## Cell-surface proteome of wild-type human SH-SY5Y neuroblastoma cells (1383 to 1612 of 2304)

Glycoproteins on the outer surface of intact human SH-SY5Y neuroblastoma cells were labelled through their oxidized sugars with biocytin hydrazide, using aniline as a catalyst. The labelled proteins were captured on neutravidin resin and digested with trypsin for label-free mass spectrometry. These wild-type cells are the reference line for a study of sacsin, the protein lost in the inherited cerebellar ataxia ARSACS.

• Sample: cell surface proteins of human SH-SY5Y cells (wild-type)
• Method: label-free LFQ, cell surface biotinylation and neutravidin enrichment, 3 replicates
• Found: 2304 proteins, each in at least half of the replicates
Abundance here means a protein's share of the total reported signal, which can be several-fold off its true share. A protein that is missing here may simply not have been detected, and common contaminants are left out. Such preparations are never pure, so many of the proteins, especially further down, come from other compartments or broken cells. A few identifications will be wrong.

1383. NOL10 (Nucleolar protein 10) [Q9BSC4]; 85 ppm, usual location: nucleus and nucleolus
1384. P4HA2 (Prolyl 4-hydroxylase subunit alpha-2) [O15460]; 85 ppm, usual location: endoplasmic reticulum
1385. POMK (Protein O-mannose kinase) [Q9H5K3]; 84 ppm, usual location: endoplasmic reticulum
1386. EWSR1 (RNA-binding protein EWS) [Q01844]; 84 ppm, found in 2 of 3, usual location: nucleus and cytoplasm
1387. AP3D1 (AP-3 complex subunit delta-1) [O14617]; 84 ppm, usual location: cytoplasm and Golgi
1388. COL4A2 (Collagen alpha-2(IV) chain) [P08572]; 84 ppm, usual location: secreted and extracellular space
1389. PSMA5 (Proteasome subunit alpha type-5) [P28066]; 83 ppm, usual location: cytoplasm and nucleus
1390. GNG8 (Guanine nucleotide-binding protein G(I)/G(S)/G(O) subunit gamma-8) [Q9UK08]; 83 ppm, usual location: cell membrane
1391. SLC12A9 (Solute carrier family 12 member 9) [Q9BXP2]; 83 ppm, usual location: cell membrane and lysosome
1392. SMC4 (Structural maintenance of chromosomes protein 4) [Q9NTJ3]; 83 ppm, usual location: nucleus and cytoplasm
1393. FAR1 (Fatty acyl-CoA reductase 1) [Q8WVX9]; 83 ppm, usual location: peroxisome
1394. SUCLG2 (Succinate--CoA ligase [GDP-forming] subunit beta, mitochondrial) [Q96I99]; 83 ppm, usual location: mitochondrion
1395. MRTO4 (mRNA turnover protein 4 homolog) [Q9UKD2]; 82 ppm, usual location: nucleus and nucleolus
1396. TBL2 (Transducin beta-like protein 2) [Q9Y4P3]; 82 ppm
1397. CSNK2A1/CSNK2A3 (Casein kinase II subunit alpha) [P68400]; 82 ppm, usual location: nucleus
1398. PALS2 (Protein PALS2) [Q9NZW5]; 82 ppm, usual location: membrane
1399. SRP72 (Signal recognition particle subunit SRP72) [O76094]; 82 ppm, usual location: cytoplasm and endoplasmic reticulum
1400. TMEM51 (Transmembrane protein 51) [Q9NW97]; 82 ppm, usual location: membrane
1401. P3H3 (Prolyl 3-hydroxylase 3) [Q8IVL6]; 81 ppm, usual location: endoplasmic reticulum
1402. ATP6V0A2 (V-type proton ATPase 116 kDa subunit a 2) [Q9Y487]; 81 ppm, usual location: cell membrane and endosome membrane
1403. RTN4R (Reticulon-4 receptor) [Q9BZR6]; 81 ppm, usual location: cell membrane and membrane raft
1404. NSDHL (Sterol-4-alpha-carboxylate 3-dehydrogenase, decarboxylating) [Q15738]; 81 ppm, usual location: endoplasmic reticulum and lipid droplet
1405. ESYT2 (Extended synaptotagmin-2) [A0FGR8]; 81 ppm, usual location: cell membrane and endoplasmic reticulum
1406. RET (Proto-oncogene tyrosine-protein kinase receptor Ret) [P07949]; 81 ppm, usual location: cell membrane and endosome membrane
1407. NAP1L4 (Nucleosome assembly protein 1-like 4) [Q99733]; 81 ppm, usual location: nucleus and cytoplasm
1408. ACOX1 (Peroxisomal acyl-coenzyme A oxidase 1) [Q15067]; 81 ppm, usual location: peroxisome
1409. SDK1 (Protein sidekick-1) [Q7Z5N4]; 81 ppm, usual location: cell membrane and synapse
1410. LRFN3 (Leucine-rich repeat and fibronectin type-III domain-containing protein 3) [Q9BTN0]; 80 ppm, usual location: cell membrane and cell projection
1411. GPAA1 (GPI-anchor transamidase component GPAA1) [O43292]; 80 ppm, found in 2 of 3, usual location: endoplasmic reticulum
1412. CKMT1A (Creatine kinase U-type, mitochondrial) [P12532]; 80 ppm, usual location: mitochondrion
1413. MARS1 (Methionine--tRNA ligase, cytoplasmic) [P56192]; 80 ppm, usual location: cytoplasm and cytosol
1414. MRPL37 (Large ribosomal subunit protein mL37) [Q9BZE1]; 80 ppm, usual location: mitochondrion
1415. RAB2B (Ras-related protein Rab-2B) [Q8WUD1]; 80 ppm, usual location: cell membrane and endoplasmic reticulum
1416. BTN3A3 (Butyrophilin subfamily 3 member A3) [O00478]; 80 ppm, usual location: cell membrane
1417. PLAUR (Urokinase plasminogen activator surface receptor) [Q03405]; 80 ppm, found in 2 of 3, usual location: cell membrane and cell projection
1418. RFC3 (Replication factor C subunit 3) [P40938]; 80 ppm, usual location: nucleus
1419. GNA11 (Guanine nucleotide-binding protein subunit alpha-11) [P29992]; 80 ppm, usual location: cell membrane and cytoplasm
1420. PTPRJ (Receptor-type tyrosine-protein phosphatase eta) [Q12913]; 80 ppm, usual location: cell membrane and cell projection
1421. C2orf72 (Uncharacterized protein C2orf72) [A6NCS6]; 79 ppm
1422. CORO1C (Coronin-1C) [Q9ULV4]; 79 ppm, usual location: cell membrane and cell projection
1423. MAVS (Mitochondrial antiviral-signaling protein) [Q7Z434]; 79 ppm, usual location: mitochondrion and peroxisome
1424. BLVRA (Biliverdin reductase A) [P53004]; 78 ppm, usual location: cytoplasm and cytosol
1425. ELOVL5 (Very long chain fatty acid elongase 5) [Q9NYP7]; 78 ppm, usual location: endoplasmic reticulum and cell projection
1426. PPIC (Peptidyl-prolyl cis-trans isomerase C) [P45877]; 78 ppm, usual location: cytoplasm
1427. PSMA2 (Proteasome subunit alpha type-2) [P25787]; 78 ppm, usual location: cytoplasm and nucleus
1428. MIA3 (Transport and Golgi organization protein 1 homolog) [Q5JRA6]; 78 ppm, usual location: endoplasmic reticulum
1429. SLC25A12 (Electrogenic aspartate/glutamate antiporter SLC25A12, mitochondrial) [O75746]; 78 ppm, usual location: mitochondrion
1430. XRN2 (5'-3' exoribonuclease 2) [Q9H0D6]; 78 ppm, usual location: nucleus and nucleolus
1431. SRP68 (Signal recognition particle subunit SRP68) [Q9UHB9]; 78 ppm, usual location: cytoplasm and nucleus
1432. MAP1B (Microtubule-associated protein 1B) [P46821]; 78 ppm, usual location: cytoplasm and cytoskeleton
1433. GTPBP4 (GTP-binding protein 4) [Q9BZE4]; 77 ppm, usual location: nucleus and nucleolus
1434. MAN1B1 (Endoplasmic reticulum mannosyl-oligosaccharide 1,2-alpha-mannosidase) [Q9UKM7]; 77 ppm, usual location: endoplasmic reticulum
1435. NPM3 (Nucleoplasmin-3) [O75607]; 77 ppm, usual location: nucleus and nucleolus
1436. S1PR2 (Sphingosine 1-phosphate receptor 2) [O95136]; 77 ppm, usual location: cell membrane
1437. MCM5 (DNA replication licensing factor MCM5) [P33992]; 77 ppm, usual location: nucleus and chromosome
1438. DPP7 (Dipeptidyl peptidase 2) [Q9UHL4]; 77 ppm, usual location: lysosome and cytoplasmic vesicle
1439. PGAM5 (Serine/threonine-protein phosphatase PGAM5, mitochondrial) [Q96HS1]; 77 ppm, found in 2 of 3, usual location: mitochondrion
1440. HK1 (Hexokinase-1) [P19367]; 77 ppm, usual location: mitochondrion and cytoplasm
1441. SLC8A3 (Sodium/calcium exchanger 3) [P57103]; 77 ppm, usual location: cell membrane and perikaryon
1442. ATL3 (Atlastin-3) [Q6DD88]; 77 ppm, usual location: endoplasmic reticulum
1443. EEF1B2 (Elongation factor 1-beta) [P24534]; 76 ppm, found in 2 of 3
1444. AIMP2 (Aminoacyl tRNA synthase complex-interacting multifunctional protein 2) [Q13155]; 76 ppm, usual location: cytoplasm and cytosol
1445. TAGLN2 (Transgelin-2) [P37802]; 76 ppm
1446. NCBP1 (Nuclear cap-binding protein subunit 1) [Q09161]; 76 ppm, usual location: nucleus and cytoplasm
1447. RAB21 (Ras-related protein Rab-21) [Q9UL25]; 76 ppm, usual location: endoplasmic reticulum and Golgi
1448. PSMD6 (26S proteasome non-ATPase regulatory subunit 6) [Q15008]; 76 ppm
1449. GDI2 (Rab GDP dissociation inhibitor beta) [P50395]; 76 ppm, usual location: cytoplasm and membrane
1450. G3BP2 (Ras GTPase-activating protein-binding protein 2) [Q9UN86]; 76 ppm, found in 2 of 3, usual location: cytoplasm and stress granule
1451. CHCHD3 (MICOS complex subunit MIC19) [Q9NX63]; 76 ppm, usual location: mitochondrion and cytoplasm
1452. TXNIP (Thioredoxin-interacting protein) [Q9H3M7]; 76 ppm, usual location: cytoplasm and nucleus
1453. ATP6V1H (V-type proton ATPase subunit H) [Q9UI12]; 75 ppm, usual location: cytoplasmic vesicle and clathrin-coated vesicle membrane
1454. NAALAD2 (N-acetylated-alpha-linked acidic dipeptidase 2) [Q9Y3Q0]; 75 ppm, usual location: cell membrane
1455. SCARB1 (Scavenger receptor class B member 1) [Q8WTV0]; 75 ppm, found in 2 of 3, usual location: cell membrane and membrane
1456. KIAA0319L (Dyslexia-associated protein KIAA0319-like protein) [Q8IZA0]; 75 ppm, usual location: cytoplasmic granule membrane and Golgi
1457. DDB1 (DNA damage-binding protein 1) [Q16531]; 75 ppm, usual location: cytoplasm and nucleus
1458. PSMD14 (26S proteasome non-ATPase regulatory subunit 14) [O00487]; 75 ppm
1459. CTPS1 (CTP synthase 1) [P17812]; 75 ppm, usual location: cytoplasm and cytosol
1460. PSMA4 (Proteasome subunit alpha type-4) [P25789]; 75 ppm, usual location: cytoplasm and nucleus
1461. ACVR1 (Activin receptor type-1) [Q04771]; 75 ppm, usual location: membrane
1462. AQR (RNA helicase aquarius) [O60306]; 75 ppm, usual location: nucleus and nucleoplasm
1463. PBXIP1 (Pre-B-cell leukemia transcription factor-interacting protein 1) [Q96AQ6]; 75 ppm, usual location: cytoplasm and cytoskeleton
1464. ACTN1 (Alpha-actinin-1) [P12814]; 75 ppm, usual location: cytoplasm and cytoskeleton
1465. ALDH6A1 (Methylmalonate-semialdehyde/malonate-semialdehyde dehydrogenase [acylating], mitochondrial) [Q02252]; 75 ppm, found in 2 of 3, usual location: mitochondrion
1466. PPA2 (Inorganic pyrophosphatase 2, mitochondrial) [Q9H2U2]; 75 ppm, usual location: mitochondrion
1467. PRPF3 (U4/U6 small nuclear ribonucleoprotein Prp3) [O43395]; 74 ppm, usual location: nucleus
1468. FGFR1 (Fibroblast growth factor receptor 1) [P11362]; 74 ppm, usual location: cell membrane and nucleus
1469. SLIRP (SRA stem-loop-interacting RNA-binding protein, mitochondrial) [Q9GZT3]; 74 ppm, found in 2 of 3, usual location: mitochondrion and nucleus
1470. HNRNPLL (Heterogeneous nuclear ribonucleoprotein L-like) [Q8WVV9]; 74 ppm
1471. NDC1 (Nucleoporin NDC1) [Q9BTX1]; 74 ppm, usual location: nucleus and nuclear pore complex
1472. DISP2 (Protein dispatched homolog 2) [A7MBM2]; 74 ppm, usual location: membrane
1473. ATP6AP2 (Renin receptor) [O75787]; 74 ppm, usual location: endoplasmic reticulum and lysosome
1474. MT-ATP8 (ATP synthase F(0) complex subunit 8) [P03928]; 74 ppm, usual location: mitochondrion
1475. TMEM181 (Transmembrane protein 181) [Q9P2C4]; 73 ppm, usual location: membrane
1476. MYH9 (Myosin-9) [P35579]; 73 ppm, usual location: cytoplasm and cytoskeleton
1477. ATP6V1A (V-type proton ATPase catalytic subunit A) [P38606]; 73 ppm, usual location: cytoplasm and cytosol
1478. AP2M1 (AP-2 complex subunit mu) [Q96CW1]; 73 ppm, usual location: cell membrane and membrane
1479. LYPLA2 (Acyl-protein thioesterase 2) [O95372]; 73 ppm, usual location: cytoplasm
1480. CCDC51 (Mitochondrial potassium channel) [Q96ER9]; 73 ppm, usual location: mitochondrion
1481. CDC5L (Cell division cycle 5-like protein) [Q99459]; 72 ppm, usual location: nucleus and cytoplasm
1482. COLEC11 (Collectin-11) [Q9BWP8]; 72 ppm, usual location: secreted
1483. PSMC6 (26S proteasome regulatory subunit 10B) [P62333]; 72 ppm, usual location: cytoplasm and nucleus
1484. CLPB (Mitochondrial disaggregase) [Q9H078]; 72 ppm, usual location: mitochondrion
1485. LNPK (Endoplasmic reticulum junction formation protein lunapark) [Q9C0E8]; 72 ppm, found in 2 of 3, usual location: endoplasmic reticulum
1486. GPRIN1 (G protein-regulated inducer of neurite outgrowth 1) [Q7Z2K8]; 72 ppm, usual location: cell membrane and cell projection
1487. SOAT1 (Sterol O-acyltransferase 1) [P35610]; 72 ppm, usual location: endoplasmic reticulum
1488. ILVBL (2-hydroxyacyl-CoA lyase 2) [A1L0T0]; 72 ppm, usual location: endoplasmic reticulum
1489. SNRNP40 (U5 small nuclear ribonucleoprotein 40 kDa protein) [Q96DI7]; 72 ppm, usual location: nucleus
1490. ITFG1 (T-cell immunomodulatory protein) [Q8TB96]; 72 ppm, usual location: secreted and membrane
1491. MRPL15 (Large ribosomal subunit protein uL15m) [Q9P015]; 72 ppm, usual location: mitochondrion
1492. MRPL49 (Large ribosomal subunit protein mL49) [Q13405]; 72 ppm, usual location: mitochondrion
1493. SIRPA/SIRPB1 (Tyrosine-protein phosphatase non-receptor type substrate 1) [P78324]; 72 ppm, usual location: membrane
1494. UBTF (Nucleolar transcription factor 1) [P17480]; 72 ppm, usual location: nucleus and nucleolus
1495. CLPX (ATP-dependent clpX-like chaperone, mitochondrial) [O76031]; 72 ppm, usual location: mitochondrion
1496. PSMB2 (Proteasome subunit beta type-2) [P49721]; 71 ppm, usual location: cytoplasm and nucleus
1497. ARL6IP4 (ADP-ribosylation factor-like protein 6-interacting protein 4) [Q66PJ3]; 71 ppm, usual location: nucleus and nucleolus
1498. DHX8 (ATP-dependent RNA helicase DHX8) [Q14562]; 71 ppm, usual location: nucleus
1499. CRYZ (Quinone oxidoreductase) [Q08257]; 71 ppm, usual location: cytoplasm
1500. FAM174A (Membrane protein FAM174A) [Q8TBP5]; 71 ppm, found in 2 of 3, usual location: membrane
1501. TRA2A (Transformer-2 protein homolog alpha) [Q13595]; 70 ppm, found in 2 of 3, usual location: nucleus
1502. MCM3 (DNA replication licensing factor MCM3) [P25205]; 70 ppm, usual location: nucleus and chromosome
1503. PTPRS (Receptor-type tyrosine-protein phosphatase S) [Q13332]; 70 ppm, usual location: cell membrane and cell projection
1504. RBM17 (Splicing factor 45) [Q96I25]; 70 ppm, found in 2 of 3, usual location: nucleus
1505. GNPAT (Dihydroxyacetone phosphate acyltransferase) [O15228]; 70 ppm, usual location: peroxisome
1506. FAT1 (Protocadherin Fat 1) [Q14517]; 70 ppm, usual location: cell membrane and nucleus
1507. SPNS1 (Protein spinster homolog 1) [Q9H2V7]; 70 ppm, usual location: lysosome and mitochondrion
1508. THOC2 (THO complex subunit 2) [Q8NI27]; 70 ppm, usual location: nucleus and cytoplasm
1509. GGT7 (Glutathione hydrolase 7) [Q9UJ14]; 70 ppm, found in 2 of 3, usual location: membrane
1510. DPY19L1 (Protein C-mannosyl-transferase DPY19L1) [Q2PZI1]; 70 ppm, usual location: endoplasmic reticulum
1511. DPYSL4 (Dihydropyrimidinase-related protein 4) [O14531]; 70 ppm, usual location: cytoplasm
1512. FAM163A (Protein FAM163A) [Q96GL9]; 69 ppm, usual location: membrane
1513. ACOT1 (Acyl-coenzyme A thioesterase 1) [Q86TX2]; 69 ppm, usual location: cytoplasm and cytosol
1514. LPCAT1 (Lysophosphatidylcholine acyltransferase 1) [Q8NF37]; 69 ppm, usual location: endoplasmic reticulum and Golgi
1515. LLGL1 (Lethal(2) giant larvae protein homolog 1) [Q15334]; 69 ppm, usual location: early endosome membrane and Golgi
1516. UBE2M (NEDD8-conjugating enzyme Ubc12) [P61081]; 69 ppm
1517. LGMN (Legumain) [Q99538]; 69 ppm, usual location: lysosome
1518. ETFB (Electron transfer flavoprotein subunit beta) [P38117]; 69 ppm, usual location: mitochondrion
1519. SORT1 (Sortilin) [Q99523]; 69 ppm, usual location: Golgi and endosome membrane
1520. BTN3A1 (Butyrophilin subfamily 3 member A1) [O00481]; 69 ppm, found in 2 of 3, usual location: cell membrane
1521. MALSU1 (Mitochondrial assembly of ribosomal large subunit protein 1) [Q96EH3]; 69 ppm, found in 2 of 3, usual location: mitochondrion
1522. SELENOI (Ethanolaminephosphotransferase 1) [Q9C0D9]; 69 ppm, found in 2 of 3, usual location: endoplasmic reticulum
1523. HIGD1A (HIG1 domain family member 1A, mitochondrial) [Q9Y241]; 69 ppm, found in 2 of 3, usual location: mitochondrion
1524. ANK2 (Ankyrin-2) [Q01484]; 68 ppm, usual location: cytoplasm and cytoskeleton
1525. CAP1 (Adenylyl cyclase-associated protein 1) [Q01518]; 68 ppm, usual location: cell membrane
1526. MANEA (Glycoprotein endo-alpha-1,2-mannosidase) [Q5SRI9]; 68 ppm, usual location: Golgi
1527. CAPNS1 (Calpain small subunit 1) [P04632]; 68 ppm, found in 2 of 3, usual location: cytoplasm and cell membrane
1528. ELAPOR2 (Endosome/lysosome-associated apoptosis and autophagy regulator family member 2) [A8MWY0]; 68 ppm, usual location: cell membrane
1529. CACYBP (Calcyclin-binding protein) [Q9HB71]; 68 ppm, usual location: nucleus and cytoplasm
1530. AKR1B1 (Aldo-keto reductase family 1 member B1) [P15121]; 68 ppm, usual location: cytoplasm
1531. CKB (Creatine kinase B-type) [P12277]; 68 ppm, usual location: cytoplasm and cytosol
1532. TACO1 (Translational activator of cytochrome c oxidase 1) [Q9BSH4]; 68 ppm, found in 2 of 3, usual location: mitochondrion
1533. PSMC4 (26S proteasome regulatory subunit 6B) [P43686]; 68 ppm, usual location: cytoplasm and nucleus
1534. RTRAF (RNA transcription, translation and transport factor protein) [Q9Y224]; 67 ppm, usual location: nucleus and cytoplasm
1535. EIF2B1 (Translation initiation factor eIF2B subunit alpha) [Q14232]; 67 ppm, usual location: cytoplasm and cytosol
1536. MCOLN1 (Mucolipin-1) [Q9GZU1]; 67 ppm, usual location: late endosome membrane and lysosome
1537. NARS2 (Asparaginyl-tRNA synthetase) [Q96I59]; 67 ppm, usual location: mitochondrion
1538. FXR1 (RNA-binding protein FXR1) [P51114]; 67 ppm, usual location: cytoplasm and cytoplasmic ribonucleoprotein granule
1539. CAPZB (F-actin-capping protein subunit beta) [P47756]; 67 ppm, usual location: cytoplasm and cytoskeleton
1540. ECI1 (Enoyl-CoA delta isomerase 1, mitochondrial) [P42126]; 67 ppm, usual location: mitochondrion
1541. GMPS (GMP synthase [glutamine-hydrolyzing]) [P49915]; 67 ppm, usual location: cytoplasm and cytosol
1542. PCOLCE (Procollagen C-endopeptidase enhancer 1) [Q15113]; 67 ppm, usual location: secreted
1543. ISLR (Immunoglobulin superfamily containing leucine-rich repeat protein) [O14498]; 67 ppm, usual location: secreted
1544. KDM1A (Lysine-specific histone demethylase 1A) [O60341]; 67 ppm, usual location: nucleus and chromosome
1545. GLMP (Glycosylated lysosomal membrane protein) [Q8WWB7]; 67 ppm, found in 2 of 3, usual location: lysosome
1546. RALA (Ras-related protein Ral-A) [P11233]; 67 ppm, usual location: cell membrane and cleavage furrow
1547. ASTN2 (Astrotactin-2) [O75129]; 67 ppm, usual location: membrane and perikaryon
1548. DDX42 (ATP-dependent RNA helicase DDX42) [Q86XP3]; 66 ppm, usual location: cytoplasm and nucleus
1549. ABCB7 (Iron-sulfur clusters transporter ABCB7, mitochondrial) [O75027]; 66 ppm, usual location: mitochondrion
1550. ALG9 (Alpha-1,2-mannosyltransferase ALG9) [Q9H6U8]; 66 ppm, usual location: endoplasmic reticulum
1551. EIF2S1 (Eukaryotic translation initiation factor 2 subunit 1) [P05198]; 66 ppm, usual location: cytoplasm and stress granule
1552. XAB2 (Pre-mRNA-splicing factor SYF1) [Q9HCS7]; 66 ppm, usual location: nucleus
1553. MBOAT7 (Membrane-bound acylglycerophosphatidylinositol O-acyltransferase MBOAT7) [Q96N66]; 66 ppm, usual location: endoplasmic reticulum
1554. ERAP1 (Endoplasmic reticulum aminopeptidase 1) [Q9NZ08]; 66 ppm, usual location: endoplasmic reticulum
1555. ZC3H4 (Zinc finger CCCH domain-containing protein 4) [Q9UPT8]; 66 ppm, usual location: chromosome
1556. SUMO1/SUMO1P1 (Small ubiquitin-related modifier 1) [P63165]; 66 ppm, usual location: nucleus and cytoplasm
1557. RPL36 (Large ribosomal subunit protein eL36) [Q9Y3U8]; 65 ppm, found in 2 of 3, usual location: cytoplasm and cytosol
1558. COPE (Coatomer subunit epsilon) [O14579]; 65 ppm, usual location: cytoplasm and Golgi
1559. CAPN5 (Calpain-5) [O15484]; 65 ppm
1560. SHISA4 (Protein shisa-4) [Q96DD7]; 65 ppm, usual location: membrane
1561. SMU1 (WD40 repeat-containing protein SMU1) [Q2TAY7]; 65 ppm, usual location: cytoplasm and nucleus
1562. RCC1 (Regulator of chromosome condensation) [P18754]; 65 ppm, usual location: nucleus and chromosome
1563. MAP4 (Microtubule-associated protein 4) [P27816]; 65 ppm, usual location: cytoplasm and cytoskeleton
1564. USP39 (Ubiquitin carboxyl-terminal hydrolase 39) [Q53GS9]; 65 ppm, usual location: nucleus
1565. G6PD (Glucose-6-phosphate 1-dehydrogenase) [P11413]; 65 ppm, usual location: cytoplasm and cytosol
1566. ARVCF (Splicing regulator ARVCF) [O00192]; 65 ppm, usual location: cell junction and adherens junction
1567. B4GALNT1 (Beta-1,4 N-acetylgalactosaminyltransferase 1) [Q00973]; 64 ppm, usual location: Golgi
1568. MRPL2 (Large ribosomal subunit protein uL2m) [Q5T653]; 64 ppm, usual location: mitochondrion
1569. EIF4G1 (Eukaryotic translation initiation factor 4 gamma 1) [Q04637]; 64 ppm, usual location: cytoplasm and nucleus
1570. PGD (6-phosphogluconate dehydrogenase, decarboxylating) [P52209]; 64 ppm, usual location: cytoplasm
1571. DNAJA2 (DnaJ homolog subfamily A member 2) [O60884]; 64 ppm, usual location: membrane
1572. AHNAK (Neuroblast differentiation-associated protein AHNAK) [Q09666]; 64 ppm, usual location: nucleus
1573. DDX19A/DDX19B (ATP-dependent RNA helicase DDX19A) [Q9NUU7]; 64 ppm, found in 2 of 3, usual location: cytoplasm and nucleus
1574. DIS3 (Exosome complex exonuclease RRP44) [Q9Y2L1]; 64 ppm, usual location: cytoplasm and nucleus
1575. SUMF2 (Inactive C-alpha-formylglycine-generating enzyme 2) [Q8NBJ7]; 64 ppm, usual location: endoplasmic reticulum
1576. DKK3 (Dickkopf-related protein 3) [Q9UBP4]; 63 ppm, found in 2 of 3, usual location: secreted
1577. AGPAT5 (1-acyl-sn-glycerol-3-phosphate acyltransferase epsilon) [Q9NUQ2]; 63 ppm, usual location: endoplasmic reticulum and nucleus
1578. ABHD12 (Lysophosphatidylserine lipase ABHD12) [Q8N2K0]; 63 ppm, usual location: endoplasmic reticulum
1579. CAT (Catalase) [P04040]; 63 ppm, usual location: peroxisome
1580. TMEM106B (Transmembrane protein 106B) [Q9NUM4]; 63 ppm, usual location: late endosome membrane and lysosome
1581. DLG1 (Disks large homolog 1) [Q12959]; 63 ppm, usual location: cell membrane and basolateral cell membrane
1582. CACHD1 (VWFA and cache domain-containing protein 1) [Q5VU97]; 63 ppm, usual location: membrane
1583. RSRC2 (Arginine/serine-rich coiled-coil protein 2) [Q7L4I2]; 63 ppm
1584. GPR89B/GPR89A (Golgi pH regulator B) [P0CG08]; 63 ppm, usual location: Golgi
1585. ADNP (Activity-dependent neuroprotector homeobox protein) [Q9H2P0]; 63 ppm, found in 2 of 3, usual location: nucleus and chromosome
1586. SSB (Lupus La protein) [P05455]; 63 ppm, usual location: nucleus
1587. ATP6V0D1 (V-type proton ATPase subunit d 1) [P61421]; 63 ppm, usual location: membrane and lysosome
1588. ERLEC1 (Endoplasmic reticulum lectin 1) [Q96DZ1]; 63 ppm, usual location: endoplasmic reticulum
1589. GLT8D1 (Glycosyltransferase 8 domain-containing protein 1) [Q68CQ7]; 63 ppm, usual location: membrane
1590. LRFN1 (Leucine-rich repeat and fibronectin type III domain-containing protein 1) [Q9P244]; 63 ppm, usual location: membrane and synapse
1591. MRPL3 (Large ribosomal subunit protein uL3m) [P09001]; 62 ppm, usual location: mitochondrion
1592. DSTN (Destrin) [P60981]; 62 ppm
1593. MRPL10 (Large ribosomal subunit protein uL10m) [Q7Z7H8]; 62 ppm, usual location: mitochondrion
1594. ETHE1 (Persulfide dioxygenase ETHE1, mitochondrial) [O95571]; 62 ppm, usual location: cytoplasm and nucleus
1595. SEMA4C (Semaphorin-4C) [Q9C0C4]; 62 ppm, usual location: postsynaptic density membrane and cytoplasmic vesicle
1596. MXRA7 (Matrix-remodeling-associated protein 7) [P84157]; 62 ppm, found in 2 of 3, usual location: membrane
1597. CLCN3 (H(+)/Cl(-) exchange transporter 3) [P51790]; 61 ppm, usual location: early endosome membrane and late endosome membrane
1598. YIF1B (Protein YIF1B) [Q5BJH7]; 61 ppm, found in 2 of 3, usual location: endoplasmic reticulum and Golgi
1599. MRPL44 (Large ribosomal subunit protein mL44) [Q9H9J2]; 61 ppm, usual location: mitochondrion
1600. MRPS17 (Small ribosomal subunit protein uS17m) [Q9Y2R5]; 61 ppm, usual location: mitochondrion
1601. VPS45 (Vacuolar protein sorting-associated protein 45) [Q9NRW7]; 61 ppm, found in 2 of 3, usual location: Golgi and endosome membrane
1602. EPHB3 (Ephrin type-B receptor 3) [P54753]; 61 ppm, usual location: cell membrane and cell projection
1603. TXNDC12 (Thioredoxin domain-containing protein 12) [O95881]; 61 ppm, usual location: endoplasmic reticulum
1604. DCXR (L-xylulose reductase) [Q7Z4W1]; 61 ppm, usual location: membrane
1605. NTM (Neurotrimin) [Q9P121]; 61 ppm, found in 2 of 3, usual location: cell membrane
1606. UCHL5 (Ubiquitin carboxyl-terminal hydrolase isozyme L5) [Q9Y5K5]; 61 ppm, usual location: cytoplasm and nucleus
1607. XPNPEP3 (Xaa-Pro aminopeptidase 3) [Q9NQH7]; 61 ppm, found in 2 of 3, usual location: mitochondrion and cytoplasm
1608. HSDL1 (Inactive hydroxysteroid dehydrogenase-like protein 1) [Q3SXM5]; 61 ppm, usual location: mitochondrion
1609. SF3B5 (Splicing factor 3B subunit 5) [Q9BWJ5]; 61 ppm, usual location: nucleus
1610. NUP155 (Nuclear pore complex protein Nup155) [O75694]; 61 ppm, usual location: nucleus and nuclear pore complex
1611. RAB18 (Ras-related protein Rab-18) [Q9NP72]; 61 ppm, usual location: endoplasmic reticulum and Golgi
1612. GTF3C4 (General transcription factor 3C polypeptide 4) [Q9UKN8]; 61 ppm, usual location: nucleus